# Atp2a3, Sarcoplasmic/endoplasmic reticulum calcium ATPase 3 in Rattus norvegicus

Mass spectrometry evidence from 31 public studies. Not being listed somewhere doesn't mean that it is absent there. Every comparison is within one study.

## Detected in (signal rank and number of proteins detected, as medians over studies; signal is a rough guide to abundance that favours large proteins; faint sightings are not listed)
gastrocnemius muscle  #34 of 400 (1 study)
plantaris muscle  #83 of 1100 (1 study)
submandibular gland  #210 of 4700 (1 study)
blood  #130 of 1400 (1 study)
muscle  #160 of 1400 (1 study)
INS-1 cells  #300 of 5000 (1 study)
INS-1E cells  #450 of 6300 (2 studies, 320 to 580)
cochlea  #260 of 2000 (1 study)
spleen  #410 of 2600 (1 study)
skeletal muscle  #430 of 2600 (2 studies, 42 to 820)
cerebellar white matter  #610 of 4900 (1 study)
cerebellum molecular layer  #630 of 5100 (1 study)
INS-1 832/13 cells  #620 of 3200 (1 study)
glomerulus  #1000 of 6200 (1 study)
colon  #600 of 1800 (1 study)
lung  #1000 of 5100 (3 studies, 840 to 3000)
heart  #1400 of 6400 (3 studies, 1100 to 2900)
thymus  #1400 of 3800 (1 study)
brain  #1300 of 3300 (5 studies, 420 to 2900)
kidney tubules  #1900 of 5900 (1 study)
kidney  #2000 of 2900 (3 studies, 1000 to 4600)
left atrium  #3300 of 5600 (1 study)
right atrium  #3500 of 5700 (1 study)
left ventricle  #3700 of 5400 (1 study)
neurointermediate lobe of pituitary  #4700 of 7400 (2 studies, 4000 to 5400)

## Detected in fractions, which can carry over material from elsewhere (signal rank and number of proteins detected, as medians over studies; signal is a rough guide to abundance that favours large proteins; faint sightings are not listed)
INS-1E cells, membranes  #220 of 9300 (1 study)
right ventricle, mitochondria  #440 of 2500 (1 study)
INS-1E cells, nucleus  #1300 of 9300 (1 study)

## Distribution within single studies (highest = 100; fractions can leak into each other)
spleen 100, lung 40, skeletal muscle 37, kidney 13
skeletal muscle 100, lung 1, kidney 1
brain 100, kidney 42, testis 40, liver 39
fractions of INS-1E cells: membranes 100, whole 36, nucleus 19, cytoplasm 1

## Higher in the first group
spinal cord injury vs sham-operated control [T10 spinal cord tissue of adult female rats]: quantified only in injury (n=3)

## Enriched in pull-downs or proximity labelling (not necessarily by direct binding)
Tent5a wild-type pull-down vs uninduced control pull-down [anti-HA pull-downs from rat INS-1E cells]: quantified only in Tent5a WT (n=4)
catalytically inactive Tent5a M1 pull-down vs uninduced control pull-down [anti-HA pull-downs from rat INS-1E cells]: quantified only in Tent5a M1 (n=4)

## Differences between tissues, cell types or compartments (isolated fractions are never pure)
synaptic vesicle fraction vs synaptosome fraction [Rattus norvegicus brain]: 1.8-fold lower (n=3)
brain vs liver [Rattus norvegicus]: 2.6-fold higher (n=3)
cytoplasm vs total lysate [Rattus norvegicus INS-1E cells]: 56-fold lower (n=3)
membrane fraction vs total lysate [Rattus norvegicus INS-1E cells]: 2.2-fold higher (n=3)
nucleus vs total lysate [Rattus norvegicus INS-1E cells]: 2-fold lower (n=3)
kidney vs lung [Rattus norvegicus]: 2.9-fold lower (n=8, technical repeats)
tubules vs glomeruli, after ex vivo perifusion [Rattus norvegicus]: 2.5-fold lower (n=3)
lung vs kidney [Rattus norvegicus]: 4.2-fold higher (n=4)
skeletal muscle vs liver, both fresh frozen [Rattus norvegicus]: quantified only in muscle frozen (n=4)
skeletal muscle vs heart [Rattus norvegicus]: 2.3-fold higher (n=8, technical repeats)
leg muscle vs kidney [Rattus norvegicus]: 280-fold higher (n=4)